Mus musculus Lepr – Leptin receptor

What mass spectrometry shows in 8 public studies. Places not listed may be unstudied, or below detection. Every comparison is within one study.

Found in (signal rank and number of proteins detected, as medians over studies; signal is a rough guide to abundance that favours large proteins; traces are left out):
- CLU177 cells | no. 700 of 4100 (1 study)
- blood plasma | no. 780 of 2400 (1 study)
- cerebrospinal fluid | no. 820 of 2100 (2 studies, 360 to 1300)
- MIN6 cells | no. 1800 of 8300 (1 study)
- lung | no. 4200 of 6600 (1 study)

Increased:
- primary hepatocytes isolated from liver of adult male C57BL/6NTac mice and 2D-cultured vs liver of adult male C57BL/6NTac mice | 24 h 2D culture of primary hepatocytes vs whole liver | quantified only in Cultured 24 h (n=8)

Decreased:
- conditioned medium of cultured pancreatic cancer cells derived from KPCP mouse tumors | BB94 vs DMSO | 2x (n=3)